Title: PE O-16:0_20:4

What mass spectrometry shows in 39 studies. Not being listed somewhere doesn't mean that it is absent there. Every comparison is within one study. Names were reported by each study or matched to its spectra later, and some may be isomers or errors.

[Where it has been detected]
• blood plasma (Homo sapiens) [4 studies]
• MIA PaCa-2 cells (Homo sapiens) [3 studies]
• blood plasma (Mus musculus) [3 studies]
• A549 cells (Homo sapiens) [2 studies]
• left ventricle (Homo sapiens) [2 studies]
• iPSC-derived microglia (Homo sapiens) [2 studies]
• bone marrow-derived macrophages (Mus musculus) [2 studies]
• basal ganglia (Mus musculus) [2 studies]
• cerebellum (Mus musculus) [2 studies]
• cerebral cortex (Mus musculus) [2 studies]
• hippocampus (Mus musculus) [2 studies]
• hypothalamus (Mus musculus) [2 studies]
• medulla (Mus musculus) [2 studies]
• midbrain (Mus musculus) [2 studies]
• olfactory bulb (Mus musculus) [2 studies]
• pons (Mus musculus) [2 studies]
• thalamus (Mus musculus) [2 studies]
• liver (Mus musculus) [2 studies]
• whole body (Haemonchus contortus) [1 study]
• tongue (Homo sapiens) [1 study]
• A549 cells (Homo sapiens with Rickettsia parkeri) [1 study]
• U2OS cells (Homo sapiens) [1 study]
• MCF-7 cells (Homo sapiens) [1 study]
• T-47D cells (Homo sapiens) [1 study]
• PANC-1 cells (Homo sapiens) [1 study]
• HAP1 cells (Homo sapiens) [1 study]
• HEK293 cells (Homo sapiens) [1 study]
• HT-1080 cells (Homo sapiens) [1 study]
• microglia (Homo sapiens) [1 study]
• heart (Mus musculus) [1 study]
• bone marrow myeloid cells (Mus musculus) [1 study]
• heart ventricle (Mus musculus) [1 study]
• brain (Mus musculus) [1 study]
• microglia (Mus musculus) [1 study]
• cortex (Mus musculus) [1 study]
• spleen (Myotis lucifugus) [1 study]
• spleen (Myotis lucifugus with Pseudogymnoascus destructans) [1 study]
• white adipose tissue (Myotis lucifugus) [1 study]
• blood plasma (Rattus norvegicus) [1 study]
• blood serum (Rattus norvegicus) [1 study]

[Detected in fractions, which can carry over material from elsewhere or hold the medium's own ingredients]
• skeletal muscle, mitochondria (Homo sapiens) [1 study]
• blood plasma, lipoprotein fractions (Mus musculus) [1 study]
• kidney cortex, mitochondria (Rattus norvegicus) [1 study]

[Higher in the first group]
• blood plasma of 26-week-old female mice; alkylglycerol diet vs standard chow, in dilated cardiomyopathy: 12x (n=7)
• blood plasma of 26-week-old female mice; alkylglycerol diet vs standard chow, in non-transgenic mice: 11x (n=11)
• blood plasma of 26-week-old male mice; alkylglycerol diet vs standard chow, in dilated cardiomyopathy: 6.8x (n=8)
• bone marrow-derived macrophages from male C57BL/6J mice; acetylated LDL preload vs untreated: 1.8x (n=4)
• bone marrow-derived macrophages from male C57BL/6J mice; TLR7 ligand (48 h) vs untreated: 1.6x (n=4)
• bone marrow-derived macrophages differentiated in culture from C57BL/6J mice; TLR7 ligand (24 h) vs untreated: 1.6x (n=4)
• bone marrow-derived macrophages differentiated in culture from C57BL/6J mice; TLR7 ligand (48 h) vs untreated: 1.9x (n=4)
• bone marrow-derived macrophages from C57BL/6J mice; TLR2 ligand (48 h) vs untreated, wild type: 1.6x (n=4)
• bone marrow-derived macrophages from C57BL/6J mice; TLR3 ligand (48 h) vs untreated, TRIF knockout: 1.5x (n=4)
• bone marrow-derived macrophages from C57BL/6J mice; TLR7 ligand (48 h) vs untreated: 1.8x (n=4)
• bone marrow-derived macrophages from C57BL/6J mice, wild-type; TLR4 ligand vs untreated: 2.2x (n=4)
• bone marrow-derived macrophages from C57BL/6J mice, wild-type; TLR4 ligand plus interferon-gamma vs untreated: 2.4x (n=4)
• ventricles of 26-week-old female mice; dilated cardiomyopathy vs non-transgenic, both on standard chow: 2.3x (n=8)
• ventricles of 26-week-old female mice; alkylglycerol diet vs standard chow, in dilated cardiomyopathy: 6x (n=7)
• ventricles of 26-week-old female mice; alkylglycerol diet vs standard chow, in non-transgenic mice: 17x (n=11)
• ventricles of 26-week-old male mice; dilated cardiomyopathy vs non-transgenic, both on standard chow: 1.9x (n=7); this study has 2 more such comparisons
• human iPSC-derived microglia-like cells (iMG); GBA1 knockout vs wild type: 1.5x (n=3)
• human MCF-7 breast cancer cells; giredestrant (7 days) vs DMSO: 2x (n=4)
• human MCF-7 breast cancer cells; giredestrant (14 days) vs DMSO: 2x (n=4)
• human MCF-7 breast cancer cells; giredestrant (1 nM, 7 days) vs DMSO: 2.5x (n=4)
• human MCF-7 breast cancer cells; palbociclib (200 nM, 7 days) vs DMSO: 1.7x (n=4)
• human MCF-7 breast cancer cells; giredestrant plus palbociclib (7 days) vs DMSO: 3.7x (n=4)
• human T-47D breast cancer cells; giredestrant (1 nM, 7 days) vs DMSO: 2.2x (n=4)
• human T-47D breast cancer cells; palbociclib (200 nM, 7 days) vs DMSO: 2.5x (n=4)
• human T-47D breast cancer cells; giredestrant plus palbociclib (7 days) vs DMSO: 3.4x (n=4)
• human U2OS osteosarcoma cells expressing Dmr-PERK; dimerizer (24 h) vs untreated: 1.9x (n=3)

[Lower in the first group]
• blood plasma of adult male FVB/N mice; swim training (4 weeks) vs non-swimming: 1.5x (n=6)
• blood plasma of adult male FVB/NJ mice; streptozotocin-induced diabetes (16 weeks) vs non-diabetic vehicle: 1.7x (n=6)
• bone marrow-derived macrophages from male C57BL/6J mice; TLR4 ligand (48 h) vs no ligand, both preloaded with acetylated LDL: 1.9x (n=4)

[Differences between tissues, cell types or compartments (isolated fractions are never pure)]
• Mus musculus; cerebellum vs cerebral cortex, both 16 weeks old: 1.6x lower (n=16)